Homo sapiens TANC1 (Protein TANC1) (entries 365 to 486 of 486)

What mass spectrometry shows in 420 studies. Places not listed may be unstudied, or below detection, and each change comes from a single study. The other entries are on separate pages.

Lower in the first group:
  TBXT-inhibiting DARPin D4 vs control DARPin E3_5, both with IGFBP3 knockout — human UM-Chor1 chordoma cells expressing Cas9 — 2.3-fold (n=3)

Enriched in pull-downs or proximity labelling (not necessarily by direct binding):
  CAR-BirA BioID vs control construct — streptavidin pull-downs from human 16HBE bronchial epithelial cells — quantified only in CAR-BirA (n=4)
  wild-type KRAS PhastID pull-down vs no-bait control — PhastID proximity-labeling streptavidin pull-downs from human A549 cells — 17-fold (n=3)
  KRAS G12C PhastID pull-down vs no-bait control — PhastID proximity-labeling streptavidin pull-downs from human A549 cells — 15-fold (n=3)
  KRAS G12D PhastID pull-down vs no-bait control — PhastID proximity-labeling streptavidin pull-downs from human A549 cells — 9-fold (n=3)
  KRAS G12V PhastID pull-down vs no-bait control — PhastID proximity-labeling streptavidin pull-downs from human A549 cells — 2.6-fold (n=3)
  CD9-TurboID vs cytosolic TurboID, 240 min biotin — streptavidin pull-downs of biotinylated proteins from CD9-knockout human A549 lung epithelial cells — quantified only in CD9 uninfected 240 min (n=3)
  BioID2-CLUH vs GFP-BioID2 — streptavidin pull-downs of biotinylated proteins from human HCT116 cells — 3.4-fold (n=3)
  anti-p62 immunoprecipitation vs IgG control, trisomy 13 cells with bafilomycin A1 — immunoprecipitates from human HCT116 colon carcinoma cells — quantified only in 13/3 p62 BafA1 (n=4)
  EPHB6-BirA*-FLAG pull-down vs YFP-BirA*-FLAG control — streptavidin pull-downs from human Flp-In T-REx HEK293 cells expressing BirA* fusion proteins, treated with tetracycline and biotin — 6.8-fold (n=3)
  TurboID-SCAPER pull-down vs untagged cells, both with combretastatin A4 — streptavidin pull-downs of biotinylated proteins from human Flp-In T-REx HEK293 cells — 2.1-fold (n=2)
  EGFP-MAST1 truncation mast27 pull-down vs EGFP alone — GFP-Trap pull-downs from human HEK293 cells overexpressing EGFP-tagged constructs — 38-fold (n=3)
  EGFP-MAST1 truncation mast116 pull-down vs EGFP alone — GFP-Trap pull-downs from human HEK293 cells overexpressing EGFP-tagged constructs — 39-fold (n=3)
  EGFP-MAST1 truncation mast168 pull-down vs EGFP alone — GFP-Trap pull-downs from human HEK293 cells overexpressing EGFP-tagged constructs — 17-fold (n=3)
  HA-miniTurboID-DPP9 S730A pull-down vs cells without bait, both with thapsigargin — streptavidin pull-downs of biotinylated proteins from human HEK293 DPP9 knockout Flp-In T-REx cells — quantified only in mTB-DPP9 S730A bait (n=2)
  APEX2-SEC13 vs APEX2 alone, in TECPR2 mutant cells — human 293T cells expressing APEX2 alone or APEX2-tagged ER exit site components — quantified only in MUT SEC13 (n=4)
  miniTurbo-CSNK1G1 (30 min biotin) vs miniTurbo-V5 alone (60 min biotin) — streptavidin pull-downs from human HEK293T cells — quantified only in CK1γ1 bait (n=3)
  miniTurbo-CSNK1G3 (30 min biotin) vs miniTurbo-V5 alone (60 min biotin) — streptavidin pull-downs from human HEK293T cells — quantified only in CK1γ3 bait (n=3)
  TurboID::SQSTM1 pull-down vs TurboID alone — streptavidin pull-downs of biotinylated proteins from human HEK-293T cells transduced with lentiviral constructs — 3-fold (n=4)
  PRICKLE2 miniTurboID vs miniTurboID alone — streptavidin pull-downs of biotinylated proteins from human HEK293 T-REx cells expressing miniTurboID-V5 — 6.5-fold (n=5)
  GFP-PRICKLE1 pull-down vs GFP alone — anti-GFP pull-downs from human MDA-MB-231 breast cancer cells stably expressing GFP or GFP-PRICKLE1 — quantified only in GFP-PRICKLE1 (n=2)
  TYK2-TurboID vs TurboID-GFP-NES, no IFN-α2 — streptavidin pull-downs of biotinylated proteins from human MRC-5/hTERT lung fibroblasts expressing TurboID fusions — 2.1-fold (n=3)
  TurboID-TRIM52 pull-down vs TurboID-EGFP pull-down, both untreated — streptavidin pull-downs of biotinylated proteins from human RKO cells expressing TurboID-TRIM52 vs streptavidin pull-downs of biotinylated proteins from human RKO cells expressing TurboID-EGFP — 260-fold (n=3)
  TurboID-TRIM52 pull-down vs TurboID-EGFP pull-down, both with epoxomicin — streptavidin pull-downs of biotinylated proteins from human RKO cells expressing TurboID-TRIM52 vs streptavidin pull-downs of biotinylated proteins from human RKO cells expressing TurboID-EGFP — 36-fold (n=3)
  TurboID-CSN5 with biotin vs without biotin — streptavidin pull-downs from human RPMI8226 cells expressing TurboID-CSN5 — 2.3-fold (n=3)

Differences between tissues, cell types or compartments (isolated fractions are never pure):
  late vs early endosomes, infected without amphotericin B — Homo sapiens A549 cells — 2-fold lower (n=3)
  cultured fibroblasts vs cultured keratinocytes — Homo sapiens — 3.2-fold lower (n=5)
  fibroblasts vs iPSCs — Homo sapiens — 1.7-fold higher (n=3)
  foreskin fibroblasts vs H9 embryonic stem cells — Homo sapiens — 1.6-fold higher (n=3)
  foreskin fibroblasts vs HS980 embryonic stem cells — Homo sapiens — 1.4-fold higher (n=3)
  immortalized HCMEC/D3 cells vs primary HBMVEC — Homo sapiens — 1.9-fold lower (n=3)
  HepG2 cells vs PH5CH hepatocytes — Homo sapiens — 10-fold lower (n=3)
  HLE cells vs PH5CH hepatocytes — Homo sapiens — 19-fold lower (n=3)
  HT-29 cells vs iPSCs — Homo sapiens — 1.9-fold higher (n=3)
  HUVECs vs iPSCs — Homo sapiens — 20-fold higher (n=3)
  30,000 g pellet vs 10,000 g pellet — extracellular vesicles from conditioned medium of human Jurkat cells — 1.8-fold higher (n=3)
  100,000 g pellet vs 10,000 g pellet — extracellular vesicles from conditioned medium of human Jurkat cells — 3.6-fold higher (n=3)
  KURAMOCHI vs OVSAHO cells — Homo sapiens — 2.7-fold higher (n=6)
  RKO cells vs iPSCs — Homo sapiens — 2.5-fold higher (n=3)

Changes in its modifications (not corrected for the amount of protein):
  S1503 phosphorylation (Q9C0D5): VEGFA (15 min) vs untreated — human coronary artery endothelial cells in culture — 2.3-fold lower (n=4)
  S1503 phosphorylation (Q9C0D5): MRTX1257 (72 h) vs DMSO — human NCI-H358 lung cancer cells — 1.9-fold higher (n=4)
  S1503 phosphorylation (Q9C0D5): 10% serum (10 min) vs untreated — human HaCaT cells — 4.5-fold lower (n=4)
  S1503 phosphorylation (Q9C0D5): ZNF217 knockout vs wild type — human RC-K8 lymphoma cell clones — 2.2-fold higher (n=4)
  S1503 phosphorylation (Q9C0D5): USP7 inhibitor (2 h) vs untreated — human retinal pigment epithelial cells — 2.4-fold higher (n=3)
  S1503 phosphorylation (Q9C0D5): USP7 inhibitor (4 h) vs untreated — human retinal pigment epithelial cells — 3.6-fold higher (n=2)
  S1503 phosphorylation (Q9C0D5): okadaic acid vs untreated — human retinal pigment epithelial cells — 2.6-fold higher (n=3)
  S1503 phosphorylation (Q9C0D5): SCF (8 min) vs untreated — human skin-derived mast cells cultured from skin — 2.5-fold lower (n=3)
  S1503 phosphorylation (Q9C0D5): SCF (30 min) vs untreated — human skin-derived mast cells cultured from skin — 3-fold lower (n=3)
  S1503 phosphorylation (Q9C0D5): SCF (8 min) vs untreated — human skin-derived mast cells cultured from foreskin tissue — 2.5-fold lower (n=3)
  S1503 phosphorylation (Q9C0D5): SCF (30 min) vs untreated — human skin-derived mast cells cultured from foreskin tissue — 3-fold lower (n=3)
  S1506 phosphorylation (Q9C0D5): DYRK1B-SFB overexpression (doxycycline, 36 h) vs DYRK1B control line — human RPE1 epithelial cells — 5.1-fold higher (n=2)
  S1513 phosphorylation (Q9C0D5): 10% serum (10 min) vs untreated — human ML-1 cells — 2.2-fold lower (n=4)
  S1564 phosphorylation (Q9C0D5): 10% serum (10 min) vs untreated — human DLD-1 cells — 1.9-fold lower (n=4)
  S1564 phosphorylation (Q9C0D5): 4 days vs 0 min of differentiation — human pluripotent stem cells differentiating into cerebral organoids — 1.9-fold higher (n=4)
  S1564 phosphorylation (Q9C0D5): 8 days vs 0 min of differentiation — human pluripotent stem cells differentiating into cerebral organoids — 1.6-fold higher (n=4)
  S1632 phosphorylation (Q9C0D5): 10% serum (10 min) vs untreated — human ML-1 cells — 330-fold higher (n=4)
  S1668 phosphorylation (Q9C0D5): 10% serum (10 min) vs untreated — human DLD-1 cells — 2.5-fold lower (n=4)
  S1668 phosphorylation (Q9C0D5): MRTX1257 (72 h) vs DMSO — human NCI-H358 lung cancer cells — 1.6-fold higher (n=4)
  S1668 phosphorylation (Q9C0D5): Salmonella infection (30 min) vs uninfected — human HCT116 cells — 1.6-fold lower (n=3)
  S1668 phosphorylation (Q9C0D5): 10% serum (10 min) vs untreated — human MIA PaCa-2 cells — 4.5-fold lower (n=4)
  S1668 phosphorylation (Q9C0D5): trametinib (1 µM, 2 h) vs DMSO — human WM239a melanoma cells stably expressing BRAF V600E — 9.6-fold lower (n=4)
  S1687 phosphorylation (Q9C0D5): 10% serum (10 min) vs untreated — human BT-474 cells — 3.3-fold lower (n=4)
  S1687 phosphorylation (Q9C0D5): 10% serum (10 min) vs untreated — human MIA PaCa-2 cells — 1.9-fold higher (n=4)
  S1687 phosphorylation (Q9C0D5): ZNF217 knockout vs wild type — human RC-K8 lymphoma cell clones — 1.9-fold higher (n=4)
  S1824 phosphorylation (Q9C0D5): 10% serum (10 min) vs untreated — human ML-1 cells — 9.3-fold higher (n=4)
  S1855 phosphorylation (Q9C0D5): 10% serum (10 min) vs untreated — human ML-1 cells — 2.6-fold higher (n=4)
  S1855 phosphorylation (Q9C0D5): kinase-dead DYRK1A(K188R)-SFB vs wild-type DYRK1A-SFB overexpression — human RPE-1 retinal pigment epithelial cells — 1.6-fold higher (n=4)
  S1855 phosphorylation (Q9C0D5): SCF (30 min) vs untreated — human skin-derived mast cells cultured from skin — 2.3-fold higher (n=3)
  S1855 phosphorylation (Q9C0D5): SCF (30 min) vs untreated — human skin-derived mast cells cultured from foreskin tissue — 2.3-fold higher (n=3)
  S207 phosphorylation (Q9C0D5): CT45 siRNA vs control siRNA, untreated — human 59M ovarian cancer cells — 2.4-fold lower (n=4)
  S207 phosphorylation (Q9C0D5): 10% serum (10 min) vs untreated — human cardiac myocytes (HCM) in culture — 1.7-fold lower (n=4)
  S207 phosphorylation (Q9C0D5): 2 µM rosiglitazone vs solvent control — differentiated human SGBS adipocytes at day 12 — 1.6-fold lower (n=4)
  S207 phosphorylation (Q9C0D5): SCF (30 min) vs untreated — human skin-derived mast cells cultured from skin — 1.6-fold lower (n=3)
  S207 phosphorylation (Q9C0D5): SCF (30 min) vs untreated — human skin-derived mast cells cultured from foreskin tissue — 1.6-fold lower (n=3)
  S214 phosphorylation (Q9C0D5): Prostetin (250 nM, 1 h) vs DMSO, both stimulated with bFGF — human D425 medulloblastoma cells — 1.8-fold lower (n=3)
  S214 phosphorylation (Q9C0D5): 10% serum (10 min) vs untreated — human DLD-1 cells — 49-fold higher (n=4)
  S243 phosphorylation (Q9C0D5): 10% serum (10 min) vs untreated — human ML-1 cells — 2.9-fold lower (n=4)
  S270 phosphorylation (Q9C0D5): DYRK1A(WT)-SFB overexpression vs parental — human RPE-1 retinal pigment epithelial cells — 2.5-fold higher (n=4)
  S270 phosphorylation (Q9C0D5): kinase-dead DYRK1A(K188R)-SFB vs wild-type DYRK1A-SFB overexpression — human RPE-1 retinal pigment epithelial cells — 3.8-fold lower (n=4)
  S313 phosphorylation (Q9C0D5): CT45 siRNA vs control siRNA, carboplatin — human 59M ovarian cancer cells — quantified only in siCtrl carboplatin (n=4)
  S313 phosphorylation (Q9C0D5): vvDD-IL2 vaccinia virus infection vs mock — human PANC-1 pancreatic carcinoma cells — 1.4-fold lower (n=4)
  S313 phosphorylation (Q9C0D5): SCF (8 min) vs untreated — human skin-derived mast cells cultured from skin — quantified only in SCF 8 min (n=3)
  S313 phosphorylation (Q9C0D5): SCF (8 min) vs untreated — human skin-derived mast cells cultured from foreskin tissue — quantified only in SCF 8 min (n=3)
  S339 phosphorylation (Q9C0D5): hypoxia and glucose deprivation vs normoxia and glucose-replete — human 5637 bladder cancer cells — 2.7-fold lower (n=3)
  S339 phosphorylation (Q9C0D5): 10% serum (10 min) vs untreated — human BT-474 cells — 8.8-fold higher (n=4)
  S339 phosphorylation (Q9C0D5): 10% serum (10 min) vs untreated — human cardiac myocytes (HCM) in culture — 3.2-fold higher (n=4)
  S339 phosphorylation (Q9C0D5): kinase-dead DYRK1A(K188R)-SFB vs wild-type DYRK1A-SFB overexpression — human RPE-1 retinal pigment epithelial cells — 1.5-fold lower (n=4)
  S444 phosphorylation (Q9C0D5): 10% serum (10 min) vs untreated — human HaCaT cells — 46-fold lower (n=4)
  S444 phosphorylation (Q9C0D5): USP7 inhibitor (2 h) vs untreated — human retinal pigment epithelial cells — 1.7-fold higher (n=3)
  S444 phosphorylation (Q9C0D5): USP7 inhibitor (4 h) vs untreated — human retinal pigment epithelial cells — 2-fold higher (n=2)
  S444 phosphorylation (Q9C0D5): DYRK1B-SFB overexpression (doxycycline, 36 h) vs DYRK1B control line — human RPE1 epithelial cells — 1.3-fold higher (n=2)
  S448 phosphorylation (Q9C0D5): 10% serum (10 min) vs untreated — human HaCaT cells — 56-fold higher (n=4)
  S448 phosphorylation (Q9C0D5): cisplatin for 24 h vs untreated, V5-CT45 cells — human OVCAR5 ovarian cancer cells — 1.6-fold higher (n=4)
  S465 phosphorylation (Q9C0D5): 10% serum (10 min) vs untreated — human BT-474 cells — 2-fold higher (n=4)
  S465 phosphorylation (Q9C0D5): 10% serum (10 min) vs untreated — human cardiac myocytes (HCM) in culture — 12-fold higher (n=4)
  S465 phosphorylation (Q9C0D5): 10% serum (10 min) vs untreated — human DLD-1 cells — 3.9-fold higher (n=4)
  S465 phosphorylation (Q9C0D5): 10% serum (10 min) vs untreated — human HaCaT cells — 2.5-fold higher (n=4)
  S465 phosphorylation (Q9C0D5): 10% serum (10 min) vs untreated — human ML-1 cells — 2.8-fold higher (n=4)
  S465 phosphorylation (Q9C0D5): LB-100 (4 µM, 12 h) vs untreated — human SW-480 colorectal adenocarcinoma cells — 2.6-fold higher (n=4)
  S465 phosphorylation (Q9C0D5): trametinib (1 µM, 2 h) vs DMSO — human WM239a melanoma cells stably expressing BRAF V600E — 3.1-fold lower (n=4)
  S63 phosphorylation (Q9C0D5): 10% serum (10 min) vs untreated — human BT-474 cells — 1.6-fold lower (n=4)
  S63 phosphorylation (Q9C0D5): 10% serum (10 min) vs untreated — human cardiac myocytes (HCM) in culture — 4.3-fold lower (n=4)
  S63 phosphorylation (Q9C0D5): Humanin (200 nM, 12 h) vs untreated — patient-derived glioblastoma stem-like cells grown in culture — 1.8-fold lower (n=3)
  S63 phosphorylation (Q9C0D5): 10% serum (10 min) vs untreated — human HaCaT cells — 240-fold lower (n=4)
  S63 phosphorylation (Q9C0D5): monkeypox virus infection (12 h) vs mock — human foreskin fibroblast HFF-1 cells — 4.3-fold lower (n=5)
  S63 phosphorylation (Q9C0D5): cisplatin for 24 h vs untreated, V5 control cells — human OVCAR5 ovarian cancer cells — 1.9-fold higher (n=4)
  S63 phosphorylation (Q9C0D5): cisplatin for 24 h vs untreated, V5-CT45 cells — human OVCAR5 ovarian cancer cells — 3.9-fold higher (n=4)
  S63 phosphorylation (Q9C0D5): vvDD-IL2 vaccinia virus infection vs mock — human PANC-1 pancreatic carcinoma cells — 1.3-fold lower (n=4)
  S63 phosphorylation (Q9C0D5): okadaic acid vs untreated — human retinal pigment epithelial cells — 2.1-fold higher (n=3)
  S63 phosphorylation (Q9C0D5): 1Ins analog (10 nM, 15 min) vs unstimulated — human SH-SY5Y neuroblastoma cells, serum-starved for 4 h — 1.9-fold lower (n=6)
  S63 phosphorylation (Q9C0D5): DYRK1A knockdown (doxycycline 72 h) vs same cells without doxycycline — human U251 glioblastoma cells carrying doxycycline-inducible shRNA — 2-fold lower (n=4)
  S66 phosphorylation (Q9C0D5): okadaic acid vs untreated — human retinal pigment epithelial cells — 2.7-fold higher (n=3)
  S67 phosphorylation (Q9C0D5): Humanin (200 nM, 12 h) vs untreated — patient-derived glioblastoma stem-like cells grown in culture — 1.8-fold lower (n=3)
  S67 phosphorylation (Q9C0D5): 14H SGK inhibitor vs DMSO, both with IGF1 — human HEK293 cells — 2.3-fold lower (n=3)
  S67 phosphorylation (Q9C0D5): monkeypox virus infection (12 h) vs mock — human foreskin fibroblast HFF-1 cells — 6.4-fold lower (n=5)
  S67 phosphorylation (Q9C0D5): 10% serum (10 min) vs untreated — human ML-1 cells — 2.9-fold lower (n=4)
  S67 phosphorylation (Q9C0D5): cisplatin for 24 h vs untreated, V5 control cells — human OVCAR5 ovarian cancer cells — 2.1-fold higher (n=4)
  S67 phosphorylation (Q9C0D5): cisplatin for 24 h vs untreated, V5-CT45 cells — human OVCAR5 ovarian cancer cells — 4.2-fold higher (n=4)
  S67 phosphorylation (Q9C0D5): okadaic acid vs untreated — human retinal pigment epithelial cells — 2.2-fold higher (n=3)
  S67 phosphorylation (Q9C0D5): DYRK1B-SFB overexpression (doxycycline, 36 h) vs DYRK1B control line — human RPE1 epithelial cells — 1.8-fold higher (n=2)
  S85 phosphorylation (Q9C0D5): CT45 siRNA vs control siRNA, carboplatin — human 59M ovarian cancer cells — quantified only in siCtrl carboplatin (n=4)
  T687 phosphorylation (Q9C0D5): Prostetin (250 nM, 1 h) vs DMSO, both stimulated with bFGF — human D425 medulloblastoma cells — 1.6-fold lower (n=3)